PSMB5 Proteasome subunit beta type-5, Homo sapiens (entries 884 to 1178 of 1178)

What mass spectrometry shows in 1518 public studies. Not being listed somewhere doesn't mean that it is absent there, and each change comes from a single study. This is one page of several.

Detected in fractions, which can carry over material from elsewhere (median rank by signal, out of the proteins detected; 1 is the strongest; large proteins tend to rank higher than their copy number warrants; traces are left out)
cancer-associated fibroblasts, culture medium  no. 330 of 4100 (1 study)
myotubes, culture medium  no. 260 of 2500 (1 study)
MIA PaCa-2 cells, membranes  no. 250 of 2300 (1 study)
HEK293F cells, cytosol  no. 280 of 2900 (1 study)
retina, lysis buffer extract  no. 350 of 4400 (1 study)
middle frontal gyrus, membranes  no. 220 of 1700 (1 study)
melanoma cells, 40S ribosomal subunits  no. 120 of 460 (1 study)
pancreatic cancer cell lines, culture medium  no. 370 of 4100 (1 study)
MHCC97L cells, culture medium  no. 190 of 1100 (1 study)
A549 cells, late endosomes (Homo sapiens with Influenza A virus)  no. 500 of 7200 (1 study)
frontal cortex, sarkosyl-insoluble fraction  no. 280 of 2100 (1 study)
pancreatic stellate cells, culture medium  no. 280 of 2100 (1 study)
HEK293F cells, cytoplasm  no. 460 of 5700 (1 study)
DiFi cells, extracellular nanoparticles  no. 220 of 1300 (1 study)
HEK293T cells, microsomes  no. 500 of 6400 (1 study)
MEG-01 cells, secretome  no. 300 of 2300 (1 study)
Huh7 cells, cytoplasm  no. 480 of 5700 (1 study)
OMM2.5 cells, extracellular vesicles  no. 260 of 1600 (1 study)
MCF-7 cells, extracellular vesicles  no. 290 of 2000 (2 studies, 290 to 300)
glioblastoma cells, culture medium  no. 310 of 2300 (2 studies, 140 to 490)
JEG-3 cells, extracellular vesicles (Homo sapiens with Zika virus)  no. 260 of 1600 (1 study)
HaCaT cells, culture medium  no. 220 of 1100 (1 study)
Caco-2 cells, culture medium  no. 300 of 2100 (2 studies, 220 to 380)
keratinocytes, culture medium  no. 270 of 1600 (1 study)
fetal cortex cerebroids, cellular CHAPS-soluble fraction  no. 350 of 2700 (1 study)
PANC-1 cells, culture medium  no. 310 of 2200 (2 studies, 310 to 320)
BEAS-2B cells, cytoplasm  no. 420 of 3800 (1 study)
K562 cells, NP-40-soluble fraction  no. 500 of 5400 (1 study)
blood, depleted of abundant proteins  no. 180 of 710 (1 study)
H1650 cells, culture medium  no. 180 of 730 (1 study)
U2OS cells, mitochondria-enriched membranes  no. 430 of 3900 (1 study)
iPSC-derived cardiomyocytes, culture medium  no. 270 of 1500 (1 study)
HNSCC cell lines, culture medium  no. 380 of 3000 (1 study)
NGP cells, plasma membrane  no. 520 of 5500 (1 study)
MDA-MB-231 cells, sheddome supernatant  no. 320 of 2100 (1 study)
AGS cells, extracellular vesicles (Homo sapiens with Helicobacter pylori)  no. 290 of 1600 (1 study)
AGS cells, extracellular vesicles  no. 270 of 1400 (1 study)
H522 cells, culture medium  no. 260 of 1300 (1 study)
IMR-90 cells, insoluble fraction  no. 630 of 7300 (1 study)
HCT116 cells, extracellular vesicles  no. 320 of 1800 (1 study)
adipocytes, culture medium  no. 300 of 1600 (1 study)
brain microvascular endothelial cells, extracellular vesicles  no. 290 of 1500 (2 studies, 260 to 320)
pancreatic ductal adenocarcinoma cells, secretome  no. 420 of 3100 (1 study)
breast cancer cell lines, culture medium  no. 290 of 1500 (1 study)
apoptotic bodies, extracellular vesicles  no. 360 of 2200 (1 study)
HCT116 cells, cytoplasm  no. 420 of 3000 (2 studies, 420 to 430)
MDA-MB-231 cells, membranes  no. 520 of 4300 (1 study)
N/TERT keratinocytes, culture medium  no. 210 of 740 (1 study)
Jurkat cells, extracellular vesicles  no. 440 of 3100 (2 studies, 190 to 680)
MDA-MB-231 cells, cytosol  no. 510 of 4200 (1 study)
RL95-2 cells, extracellular vesicles  no. 300 of 1400 (1 study)
pancreatic cancer cells, culture medium  no. 290 of 1300 (1 study)
neuroblastoma tumoroids, culture medium  no. 280 of 1200 (1 study)
pancreatic cancer stem cells, culture medium  no. 300 of 1400 (1 study)
brain microvascular endothelial cells, extracellular vesicles (Homo sapiens with Escherichia coli)  no. 280 of 1200 (1 study)
JEG-3 cells, extracellular vesicles  no. 330 of 1600 (1 study)
MDA-MB-231 cells, extracellular vesicles  no. 340 of 1800 (3 studies, 97 to 380)
MIA PaCa-2 cells, culture medium  no. 420 of 2600 (2 studies, 360 to 490)
dental pulp stem cells, culture medium  no. 400 of 2300 (1 study)
THP-1 cells, culture medium  no. 380 of 2000 (1 study)
HEK293 cells, cytosol  no. 510 of 3500 (1 study)
SUIT-2 cells, culture medium  no. 380 of 1900 (1 study)
kidney organoids, extracellular matrix  no. 520 of 3500 (1 study)
MDA-MB-468 cells, culture medium  no. 440 of 2400 (1 study)
BLaER1 cells, chromatin  no. 620 of 4800 (1 study)
fibroblasts, cytosol (Homo sapiens with Murine respirovirus)  no. 690 of 5900 (1 study)
neuroblastoma xenograft, plasma membrane  no. 590 of 4300 (1 study)
fibroblasts, cytosol  no. 730 of 6100 (1 study)
HEK293T cells, gel filtration complex fractions  no. 370 of 1500 (1 study)
brain microvascular endothelial cells, culture medium  no. 380 of 1700 (1 study)
HEK293T cells, lysosomes  no. 490 of 2700 (1 study)
blood serum, depleted of abundant proteins  no. 340 of 1200 (1 study)
stem cells from human exfoliated deciduous teeth, culture medium  no. 440 of 2100 (1 study)
A549 cells, early endosomes (Homo sapiens with Influenza A virus)  no. 840 of 7400 (1 study)
umbilical vein endothelial cells, mitochondria  no. 530 of 2900 (1 study)
HEK293T cells, culture medium  no. 390 of 1600 (1 study)
HIPEC cells, extracellular vesicles (Homo sapiens with Human betaherpesvirus 5)  no. 470 of 2300 (1 study)
Huh7 cells, culture medium  no. 380 of 1400 (1 study)
HCT116 cells, nucleus  no. 550 of 2900 (2 studies, 510 to 590)
AsPC-1 cells, culture medium  no. 380 of 1300 (1 study)
retina, RIPA buffer extract  no. 700 of 4600 (1 study)
MDA-MB-231 cells, culture medium  no. 550 of 2700 (3 studies, 440 to 680)
SHEP21N cells, membranes  no. 610 of 3200 (1 study)
U2OS cells, microtubule-enriched residue  no. 580 of 2800 (1 study)
skin, amyloid fibril extract  no. 480 of 1900 (1 study)
fibroblasts, mitochondria-enriched membranes  no. 620 of 3100 (1 study)
HT-29 cells, extracellular vesicles  no. 540 of 2300 (1 study)
foreskin fibroblasts, nucleus  no. 740 of 4500 (1 study)
SiHa cells, cytoplasm  no. 520 of 2200 (1 study)
HEK293 cells, soluble fraction  no. 730 of 4300 (1 study)
foreskin fibroblasts, cytoplasm  no. 860 of 5900 (1 study)
HS-5 cells, culture medium  no. 500 of 1900 (1 study)
NBL-S cells, plasma membrane  no. 800 of 4800 (1 study)
induced pluripotent stem cells, mitochondria-enriched membranes  no. 680 of 3300 (1 study)
bone marrow mesenchymal stromal cells, culture medium  no. 560 of 1900 (1 study)
nasal epithelial cells, mucus  no. 810 of 4000 (1 study)
colorectal cancer organoids, culture medium  no. 790 of 3700 (1 study)
liver, microsomes  no. 800 of 3800 (1 study)
HIPEC cells, extracellular vesicles  no. 620 of 2200 (1 study)
vascular smooth muscle cells, extracellular vesicles  no. 820 of 3900 (1 study)
bronchial epithelial cells, mucus  no. 830 of 4000 (1 study)
HEK293F cells, nucleus  no. 960 of 5100 (1 study)
KM12L4a cells, culture medium  no. 710 of 2700 (1 study)
HBEC34-KT cells, culture medium  no. 970 of 5000 (1 study)
SH-SY5Y cells, plasma membrane  no. 960 of 4600 (1 study)
MDA-MB-231 cells, nucleus  no. 970 of 4600 (1 study)
iPSC-derived astrocytes, extracellular vesicles  no. 930 of 3600 (1 study)
IMR-5 cells, plasma membrane  no. 1000 of 4500 (1 study)
LAPC-4 cells, extracellular vesicles  no. 1200 of 5600 (1 study)
iPSC-derived astrocytes, extracellular vesicles (Homo sapiens with JC polyomavirus)  no. 980 of 3600 (1 study)
NLF cells, plasma membrane  no. 1100 of 4300 (1 study)
HCT116 cells, membranes  no. 1000 of 3800 (1 study)
spinal cord, synaptoneurosomes  no. 1200 of 5500 (1 study)
cerebral cortex, synaptoneurosomes  no. 1300 of 5400 (1 study)
engineered vascular tissue, soluble extract  no. 1500 of 8100 (1 study)
16HBE14o- cells, microvesicles (Homo sapiens with Mycobacteroides abscessus)  no. 1300 of 4500 (1 study)

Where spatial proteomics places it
proteasome  U2OS cells, Flp-In 293 cells, HEK293 cells, iPSC-CMs, CFBE41o- cells, A549 cells
cytosol  NCI-H1568 cells, NCI-H1975 cells, NCI-H2009 cells, NCI-H727 cells, HFFF2 cells, iNeurons

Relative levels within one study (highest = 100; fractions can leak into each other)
soft tissue cancer cell lines 100, thyroid cancer cells 96, pleura cancer cell lines 91, endometrium cancer cell lines 90, down to haematopoietic and lymphoid cancer cell lines 34
liver sinusoidal endothelial cells 100, hepatic stellate cells 100, hepatocytes 87, Kupffer cells 5
RKO cells 100, induced pluripotent stem cells 76, HT-29 cells 40
UT-7 cells 100, Kasumi-1 cells 92, HEL92.1.7 cells 79, SIG-M5 cells 77, down to SKM-1 cells 12
A3 cells 100, TANOUE cells 88, MN-60 cells 78, Jurkat cells 78, down to NALL-1 cells 16
MIA PaCa-2 cells 100, AsPC-1 cells 35, PL45 cells 26, Hs 766T cells 24
pelvis 100, skull 87, vertebra 43
adipocytes 100, white adipose tissue 56, stromal vascular fraction 19
SNU-182 cells 100, PLC/PRF/5 cells 95, Hep3B cells 85, Huh7 cells 84, down to SNU-387 cells 46
MIA PaCa-2 cells 100, AsPC-1 cells 75, HPAC cells 73, PANC-1 cells 45, down to SW1990 cells 37
SNU-182 cells 100, PLC/PRF/5 cells 95, Hep3B cells 85, Huh7 cells 84, down to SNU-387 cells 45
GIN31 cells 100, GIN8 cells 52, astrocytes 52, GIN28 cells 40
red blood cells 100, reticulocytes 61, bone marrow reticulocytes 29
fractions of neural stem cells: cytosol 100, whole 84, nucleus 22
fractions of DiFi cells: heavy extracellular vesicles 100, non-vesicular fraction 63, extracellular vesicles 4
K562 cells 100, MOLM-16 cells 72, NOMO-1 cells 35
fractions of HEK293T cells: microsomes 100, whole 62, REEP5-positive ER membrane vesicles 49
fractions of MDA-MB-231 cells: large extracellular vesicles 100, blebbisomes 77, motile vesicles 56, small extracellular vesicles 37

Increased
human 22Rv1 prostate cancer cells | PeS-9 (4 µM, 48 h) vs DMSO vehicle | 1.7× (n=3)
extracellular vesicles isolated from human amniotic fluid | term vs second trimester gestation | 2.3× (n=6)
primary B cells isolated from human peripheral blood and cultured | EBV infection (2 days) vs uninfected | 3.4× (n=3)
primary B cells isolated from human peripheral blood and cultured | EBV infection (4 days) vs uninfected | 5.8× (n=3)
primary B cells isolated from human peripheral blood and cultured | EBV infection (7 days) vs uninfected | 4.3× (n=3)
primary B cells isolated from human peripheral blood and cultured | EBV infection (14 days) vs uninfected | 4.1× (n=3)
primary B cells isolated from human peripheral blood and cultured | EBV infection (28 days) vs uninfected | 5× (n=3)
purified blood neutrophil granulocytes from humans | leukocyte adhesion deficiency vs healthy | 2.1× (n=3)
human Calu-3 cells | SARS-CoV-2 infection (24 h) vs mock | 1.4× (n=3)
human cerebral organoids derived from stem cells | day 43 vs day 0 of differentiation | 1.4× (n=4)
human cerebral organoids derived from stem cells | day 70 vs day 0 of differentiation | 1.6× (n=4)
human cerebral organoids derived from stem cells | day 120 vs day 0 of differentiation | 1.6× (n=4)
cerebrospinal fluid from human patients | subarachnoid hemorrhage vs control | 2.2× (n=4)
extracellular vesicles isolated from the interstitium of human colon tissue | colon tumour vs non-tumour mucosa | 1.5× (n=10)
human HCC827 lung adenocarcinoma cells | gefitinib-resistant HCC827/GR vs parental HCC827 | 1.6× (n=3)
crude chromatin fraction of human HEK293 cells | heat shock vs control | 6.6× (n=3)
crude chromatin fraction of human HEK293 cells | heat shock followed by recovery vs control | 5.1× (n=3)
urea-soluble insoluble fraction of human HEK293 cells transfected with huntingtin exon 1 constructs | Httex1 72Q vs Httex1 16Q | 2.8× (n=3)
urea-soluble insoluble fraction of human HEK293 cells transfected with huntingtin exon 1 constructs | Httex1 72Q-GFP vs GFP alone | 2.5× (n=3)
human HEK293T cells | MG132 vs DMSO in cysteine-free medium | 2.4× (n=4)
human HEK293T cells | MLN4924 vs DMSO in cysteine-free medium | 1.6× (n=4)
immature hepatocytes (day 16 of differentiation) derived from human embryonic stem cells | HNF4A DNA-binding domain deletion vs wild type, at day 16 | 1.8× (n=4)
human Huh7.5 hepatoma cells transduced with lentivirus | Zika virus infection vs mock, in empty-vector control cells | 2× (n=4)
day-12 induced neurons derived from human H9 embryonic stem cells | ATG12 knockout vs wild type | 1.5× (n=3)
human KOLF2.1J iPSCs differentiated into neurons in culture | day 7 of neuronal differentiation vs undifferentiated iPSCs | 1.6× (n=5)
human KOLF2.1J iPSCs differentiated into neurons in culture | day 10 of neuronal differentiation vs undifferentiated iPSCs | 1.9× (n=5)
human KOLF2.1J iPSCs differentiated into neurons in culture | day 14 of neuronal differentiation vs undifferentiated iPSCs | 1.9× (n=5)
human KOLF2.1J iPSCs differentiated into neurons in culture | day 21 of neuronal differentiation vs undifferentiated iPSCs | 1.8× (n=5)
human KOLF2.1J iPSCs differentiated into neurons in culture | day 28 of neuronal differentiation vs undifferentiated iPSCs | 1.5× (n=5)
human K029A melanoma cells | chronic BRAF-inhibitor resistant vs parental, both DMSO-treated | 1.4× (n=3)
lysosomes isolated by Lyso-IP from human K562 CRISPRi cells (total lysosomal extract) | ATP6V1E1 knockdown vs non-targeting control | 1.6× (n=3)
RIPA-insoluble protein fraction of human liver tissue | severe alcohol-related hepatitis vs healthy liver | 2.3× (n=11)
RIPA-insoluble protein fraction of human liver tissue | severe alcohol-related hepatitis vs alcohol-related cirrhosis | 2.6× (n=11)
monocyte-derived myeloid cells from healthy human blood donors vs monocytes from healthy human blood donors | M1 macrophages vs monocytes | 3.1× (n=3)
monocyte-derived myeloid cells from healthy human blood donors vs monocytes from healthy human blood donors | M2 macrophages vs monocytes | 3.8× (n=3)
IL-2 expanded human MAIT cells isolated from blood and cultured | stimulation (anti-CD3/CD28, IL-12, IL-18, 18 h) vs IL-2 only | 3.5× (n=4)
WHO grade I meningioma tumour tissue from patients | formalin-fixed paraffin-embedded vs fresh frozen preservation | 3.3× (n=8)
human MM.1S multiple myeloma cells | E14 (1 µM, 18 h) vs DMSO | 1.8× (n=4)
proteinase K-resistant amyloid-enriched pellet from human RT4 bladder cancer cells | formic acid vs water resuspension of the pellet | quantified only in Formic acid (n=3)
human SH-SY5Y neuroblastoma cells | differentiated vs undifferentiated, wild type | 1.9× (n=3)
skin tape strips from adults with moderate-to-severe atopic dermatitis, abrocitinib arm | abrocitinib 4 weeks vs before treatment, lesional skin | 2.8× (n=11)
postoperative abdominal drain fluid from patients after pancreatic surgery | postoperative leakage vs no leakage, day 1 after surgery | 1.6× (n=14)
formalin-fixed paraffin-embedded testis biopsies from men with azoospermia | hypospermatogenesis vs obstructive azoospermia with normal spermatogenesis | 1.5× (n=9)
formalin-fixed paraffin-embedded testis biopsies from men with azoospermia | Sertoli cell only syndrome vs obstructive azoospermia with normal spermatogenesis | 1.6× (n=9)
PMA-differentiated human THP-1 macrophages | MVA infection (12 h) vs mock-infected (12 h) | 1.3× (n=2)
human U1 promonocytic cells latently infected with HIV-1 | prostratin vs untreated | 1.4× (n=3)
tissue-engineered human veins | reconditioning with whole blood vs decellularized | 1.7× (n=15)

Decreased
purified blood neutrophil granulocytes from humans | chronic granulomatous disease vs healthy | 2.1× (n=5)
human bone marrow-derived mesenchymal stromal cells expanded in culture | adipogenic differentiation (14 days) vs undifferentiated | 1.6× (n=5)
human bone marrow reticulocytes vs human circulating reticulocytes isolated from peripheral blood | bone marrow (immature) reticulocytes vs circulating reticulocytes | 2.2× (n=4)
human Calu-3 lung adenocarcinoma cells | ancestral SARS-CoV-2 (7 days) vs UV-inactivated ancestral virus | 1.5× (n=3)
human Calu-3 lung adenocarcinoma cells | ancestral SARS-CoV-2 (7 days) vs not infected | 1.4× (n=3)
chronically stimulated human primary CD8+ T cells expanded in culture | TWS119 (7 µmol/L) vs DMSO | 2.6× (n=3)
colorectal cancer patient-derived organoid cells expanded in culture | interferon gamma (600 ng/ml, 48 h) vs DMSO vehicle control | 2.2× (n=3)
conditioned basal media from primary human coronary artery smooth muscle cells | wild-type anastellin (30 µM, 24 h) vs untreated | 2.2× (n=3)
conditioned basal media from primary human coronary artery smooth muscle cells | L37AY40A mutant anastellin (30 µM, 24 h) vs untreated | 1.7× (n=3)
10-week cortical organoids differentiated from human induced pluripotent stem cells vs human induced pluripotent stem cells (UCLiOO017-A-1 line) | cortical organoids (BrainPhys medium) vs undifferentiated iPSCs | 1.8× (n=3)
secreted proteins in conditioned medium of cultured human cells | STM METTL3 inhibitor vs DMSO | 2.5× (n=4)
cultured human cells | STM METTL3 inhibitor vs DMSO | 1.3× (n=4)
primary normal human epidermal keratinocytes (NHEK) expanded in culture | UVA irradiation (7 days) vs unirradiated | 1.7× (n=3)
pan-cytokeratin-positive keratinocytes laser-microdissected from FFPE skin biopsies of people | DRESS vs healthy skin | 1.7× (n=5)
microdissected parenchymal regions of pancreas from pancreatic ductal adenocarcinoma patients | neoplastic parenchyma vs histologically healthy acinar parenchyma | 3.4× (n=9)
human NCI-H1299 lung adenocarcinoma cells | PFN1 overexpression vs empty vector | 2.3× (n=3)
extracellular vesicles from human HEK-293T cells | TSPAN2 overexpression vs CD63 overexpression | 1.6× (n=3)
human HEK293T cells | 15 µM BI8626 (24 h) vs DMSO vehicle | 1.6× (n=4)
human induced pluripotent stem cells undergoing hepatogenic differentiation | day 20 of HC3X differentiation vs day 0 undifferentiated | 1.6× (n=4)
3D spheroids of primary human hepatocytes | serum-free substitute vs fetal bovine serum at seeding, 3 weeks culture | 1.5× (n=4)
human HMC3 microglial cells | narciclasine (24 h) vs DMSO | 1.8× (n=3)
human HMC3 microglial cells | Torin2 (24 h) vs DMSO | 1.7× (n=3)
human HT-29 colorectal adenocarcinoma cells | 25 µM mitragynine (24 h) vs DMSO vehicle | 1.5× (n=5)
human HT-29 colorectal adenocarcinoma cells | 50 µM mitragynine (24 h) vs DMSO vehicle | 2.1× (n=5)
H9 human embryonic stem cells differentiating into induced neurons by NGN2 induction | day 2 vs day 0 of neuronal differentiation | 1.3× (n=2)
human Ff-I01 iPSCs differentiated into hepatocyte-like cells in 2D culture | day 11 of differentiation vs day 0 iPSCs | 1.5× (n=3)
human Ff-I01 iPSCs differentiated into hepatocyte-like cells in 2D culture | day 13 of differentiation vs day 0 iPSCs | 1.6× (n=3)
human Ff-I01 iPSCs differentiated into hepatocyte-like cells in 2D culture | day 17 of differentiation vs day 0 iPSCs | 1.8× (n=2)
human jejunal enteroids derived from adult stem cells | basal-out suspension culture vs Matrigel culture, both in differentiation medium for 6 days | 2× (n=4)
human jejunal enteroids derived from adult stem cells | apical-out suspension culture vs Matrigel culture, both in differentiation medium for 6 days | 1.6× (n=4)
human JeKo-1 mantle cell lymphoma cells with CRISPR activation | CTL019 CAR-T cells (3 days) vs no CAR-T cells, non-targeting control | 2.1× (n=3)
formalin-fixed paraffin-embedded kidney transplant biopsies from patients | polyomavirus BK nephropathy vs stable graft function control | 8.6× (n=5, technical repeats)
culture medium of human kidney PDGFRβ+ mesenchymal cells | TGF-β1 (96 h) vs untreated | 1.4× (n=3)
formalin-fixed paraffin-embedded liver tissue from patients with hepatocellular carcinoma | lymphocyte-rich hepatocellular carcinoma vs adjacent normal tissue | 3.6× (n=13)
liver tissue of adults | autoimmune hepatitis vs metabolic dysfunction-associated steatotic liver disease | 1.6× (n=15)
single human MDA cells | fixed for 24 h (1) vs fresh | 1.5× (n=19)
in vitro polarized macrophages derived from blood monocytes of healthy donors | M1 polarization (LPS + IFN-gamma) vs M2 polarization (IL-4 + IL-13) | 2.7× (n=3)
monocyte-derived myeloid cells from healthy human blood donors | CAF-induced MDSC vs immature dendritic cells | 1.6× (n=3)
formalin-fixed paraffin-embedded pancreas tissue from people | pancreatic ductal adenocarcinoma vs normal | 2.8× (n=9)
human PaTu-8902 pancreatic cancer cells | 500 nM brequinar (7 days) vs DMSO | 1.3× (n=3)
laser-microdissected cells from formalin-fixed prostate tissue of a patient with signet ring cell carcinoma | signet ring carcinoma cells vs non-cancerous epithelial cells | 3.4× (n=3)
human prostate cancer cell line clones edited with CRISPR-Cas9 | METTL1 knockout vs control | 2× (n=8)
erythrocyte membrane vesicles extruded from ghosts of human donor erythrocytes | blood frozen at -80 °C for 21 days vs fresh, extruded vesicles | 24× (n=3)
erythrocyte membrane vesicles from human donor erythrocytes, purified by ultracentrifugation on a citrate cushion | blood frozen at -80 °C for 21 days vs fresh, ultracentrifuged vesicles | 6.5× (n=3)
human ReNcell neural stem cells differentiated into neurons | day 8 vs day 0 of neuronal induction, 3D culture | 1.3× (n=2)
human ReNcell neural stem cells differentiated into neurons | day 18 vs day 0 of neuronal induction, 3D culture | 1.8× (n=2)
human SKOV3-IP1 ovarian cancer cells | 500 nM decitabine vs untreated | 1.9× (n=3)
human U-2 OS osteosarcoma cells | IFN-γ (24 h) vs untreated control at 24 h | 3.1× (n=3)
culture supernatant of human U937 cells | TNF plus Smac mimetic plus IDN-6556 (3 h) vs untreated | 2.1× (n=4)

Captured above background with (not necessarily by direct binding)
anti-FLAG pull-downs from human 293GP cells | FLAG-RSK3 pull-down vs empty FLAG vector pull-down | 7.4× (n=3)
immunoprecipitates from human 59M ovarian cancer cells | anti-PPP4R3B vs IgG, control shRNA | quantified only in ctrl R3B IP (n=3)
Sid-bait resin pull-downs from human cultured cells | Sid bait pull-down vs resin without bait, untreated cells | quantified only in untreated, Sid (n=3)
anti-V5 pull-downs from human HAP1 cells | GSE1-V5 pull-down vs untagged control pull-down, both etoposide-treated | 2.2× (n=3)
streptavidin pull-downs from human HCT116 cells | PSMB4-tagged pull-down vs untagged wild-type control, not crosslinked | 1300× (n=3)
streptavidin pull-downs from human HCT116 cells | RPN11-tag pull-down vs untagged wild-type control, both crosslinked | 270× (n=2)
streptavidin pull-downs from human HCT116 cells | RPN11-biotin pull-down vs untagged wild-type control, not crosslinked | 200× (n=2)
streptavidin pull-downs from human HCT116 cells | RPN1-biotin pull-down vs untagged wild-type control, not cross-linked | 410× (n=2)
streptavidin pull-downs from in situ SDA-photo-crosslinked human HCT116 cells | biotin-tagged PSMB4 pull-down vs untagged wild-type control, both crosslinked | 420× (n=3)
affinity enrichments from human HEK293 cell extracts | ubiquitin bait vs empty beads | 68× (n=3)
affinity enrichments from human HEK293 cell extracts | non-hydrolyzable pS65-ubiquitin bait vs empty beads | 17× (n=3)
streptavidin pull-downs of biotinylated proteins from human HEK293 (Flp-In T-REx) cells expressing PSMA4-miniTurbo vs streptavidin pull-downs of biotinylated proteins from human HEK293 (Flp-In T-REx) cells expressing miniTurbo alone | PSMA4-miniTurbo pull-down vs miniTurbo-only control pull-down, both untreated | 14× (n=4)
anti-HA pull-downs from human HEK293T cells transiently transfected with plasmid | HA-ACKR3 pull-down vs empty plasmid mock pull-down | 58× (n=3)
anti-FLAG Virotrap particle pull-downs from human HEK293T cells | mature ISG15 bait vs eDHFR bait, both with interferon-α for 24 h | 5.3× (n=4)
anti-FLAG Virotrap particle pull-downs from human HEK293T cells | non-conjugatable ISG15 bait vs eDHFR bait, both with interferon-α for 24 h | 5.3× (n=4)
anti-FLAG Virotrap particle pull-downs from human HEK293T cells | ISG15 precursor bait vs eDHFR bait, both with interferon-α for 24 h | 4× (n=4)
Strep-Tactin pull-downs from human HEK293T cell lysate | ubiquitin pull-down vs empty beads | 8.4× (n=3)
Strep-Tactin pull-downs from human HEK293T whole cell extract | Strep-tagged ubiquitin pull-down vs empty beads | 28× (n=3)
anti-GFP pull-downs from human HEK293T cells transiently expressing GFP-fusion proteins | GFP-TRIB2 pull-down vs GFP alone | quantified only in TRIB2 (n=3)
streptavidin pull-downs from human HEK293T (Flp-In T-REx 293) cells with tetracycline-induced expression of the biotin ligase BirA*, grown with biotin | PSMA4-BirA* pull-down vs BirA* alone | 46× (n=4)
streptavidin pull-downs from human HEK293T (Flp-In T-REx 293) cells with tetracycline-induced expression of the biotin ligase BirA*, grown with biotin | PSMC2-BirA* pull-down vs BirA* alone | 4.6× (n=4)
streptavidin pull-downs of biotinylated proteins from human HEK293T cells transiently expressing APEX2 fusion proteins | GPER1-APEX2 proximity labelling vs APEX2-NES control | 2.7× (n=3)
anti-FLAG pull-downs from human HEK293T cells co-expressing Tri1 residues 1-128-Strep | FLAG-TRAF7 WD40 pull-down vs empty FLAG vector, with Tri1 1-128-Strep co-expressed | 5× (n=3)
anti-GFP pull-downs from human HEK293T cells transfected with GFP constructs | BBS6-GFP pull-down vs GFP alone | 3.6× (n=4)
anti-HA pull-downs from human HepG2-NTCP cells transfected with empty vector or HA-tagged hepatitis B virus core protein | HBc-HA pull-down vs empty vector control pull-down | 7.2× (n=3)
RNA-binding protein pull-downs from human Jurkat T cells co-incubated with EVs from RBE cells | EV RNA-tagged pull-down vs control, 5 h co-incubation | 3.8× (n=3)

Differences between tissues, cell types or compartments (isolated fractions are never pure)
Homo sapiens | embryonal carcinoma cells vs foreskin fibroblasts | 1.6× higher (n=3)
Homo sapiens A549 cells | late vs early endosomes, infected without amphotericin B | 2.1× higher (n=3)
Homo sapiens | primary adipocytes vs stromal vascular fraction | 4.2× higher (n=7)
extracellular vesicles isolated by density gradient from postmortem brain tissue of individuals with Alzheimer's disease | density fraction 4 (endo-lysosomal-enriched EVs) vs fraction 1 (plasma membrane-enriched EVs) | 2.3× lower (n=8)
extracellular vesicles isolated by density gradient from postmortem brain tissue of individuals with Alzheimer's disease | density fraction 7 (mitochondria-enriched EVs) vs fraction 4 (endo-lysosomal-enriched EVs) | 2.1× lower (n=8)
extracellular vesicles isolated by density gradient from postmortem brain tissue of individuals with Alzheimer's disease | density fraction 8 vs fraction 1 | 3.6× lower (n=5)
cortical brain tissue of healthy adult humans | isolated cerebral vessels vs bulk cortical tissue | 3.8× lower (n=4)
Homo sapiens cultured cells | nucleus vs cytoplasm in mock-infected cells | 6.3× lower (n=4)
conditioned medium of human DiFi colorectal cancer cells | exomeres vs extracellular vesicle pellet, 2D culture | 2.8× higher (n=3)
conditioned medium of human DiFi colorectal cancer cells | supermeres vs extracellular vesicle pellet, 2D culture | quantified only in EV pellet 2D (n=3)
conditioned medium of human DiFi colorectal cancer cells | exomeres vs extracellular vesicle pellet, 3D culture | 2.8× higher (n=3)
conditioned medium of human DiFi colorectal cancer cells | supermeres vs extracellular vesicle pellet, 3D culture | 3.7× lower (n=3); this study has 2 more such comparisons
laser-capture microdissected formalin-fixed lung tissue from humans | fibroblastic foci vs IPF alveoli | 3.4× lower (n=12)
FFPE IDH-wild-type glioblastoma tissue sections | red HAVOC partition vs bulk section | 1.5× lower (n=3)
Homo sapiens HEK293F cells | nuclear fraction vs cytoplasmic fraction | 1.9× lower (n=4)
human HEK293T cells expressing cleavable epitope-tagged REEP5 | microsomes vs cell lysate | 1.4× higher (n=3)
human HEK293T cells expressing cleavable epitope-tagged SEC61b | microsomes vs cell lysate | 1.5× higher (n=3)
Homo sapiens | HT-29 cells vs iPSCs | 1.7× lower (n=3)
Homo sapiens | KURAMOCHI vs CAOV3 cells | 1.9× higher (n=6)
laser-microdissected formalin-fixed paraffin-embedded lung sections from people with idiopathic pulmonary fibrosis | blood vessels vs alveoli | 4.4× higher (n=3)
extracellular vesicles from human MDA-MB-231 breast cancer cells | MoVes vs small EVs | 1.5× higher (n=3)
serum-free conditioned medium of human MRC5 lung fibroblasts | extracellular vesicle fraction vs soluble factor fraction | 8.9× lower (n=5)
human neural stem cells | nucleus vs whole cell input | 3.4× lower (n=4)
human neural stem cells | nucleus vs cytosol | 4.4× lower (n=4)
Homo sapiens | PC3 vs 22RV1 cells, both vehicle controls in full medium | 2.8× higher (n=2)
Homo sapiens | RKO cells vs iPSCs | 1.3× higher (n=3)
Homo sapiens | skull vs vertebra | 2× higher (n=15)
Homo sapiens | subacromial bursa vs supraspinatus tendon | 1.7× lower (n=7)
human SW480 colorectal cancer cells | small extracellular vesicles vs cell lysate | 3.5× lower (n=3)
human SW480 colorectal cancer cells | large extracellular vesicles vs cell lysate | 2.4× lower (n=3)
human SW480 colorectal cancer cells | small membrane-bound remnants vs cell lysate | 3.1× lower (n=3)
human SW620 colorectal cancer cells | large extracellular vesicles vs cell lysate | 3.4× lower (n=3)
human SW620 colorectal cancer cells | small membrane-bound remnants vs cell lysate | 2.3× lower (n=3)
Homo sapiens | type 2 vs type 1 fibres, before training | 1.6× lower (n=4)
Homo sapiens | visceral vs subcutaneous adipose tissue | 1.5× lower (n=32)
Homo sapiens | whole adipose tissue vs stromal vascular fraction | 2.3× higher (n=7)

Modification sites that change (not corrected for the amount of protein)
Y220 phosphotyrosine (P28074): orthotopic xenograft tumours of human HPAF-II pancreatic cancer cells in NSG mice | ETC-159 (56 h) vs vehicle | 1.9× lower (n=5)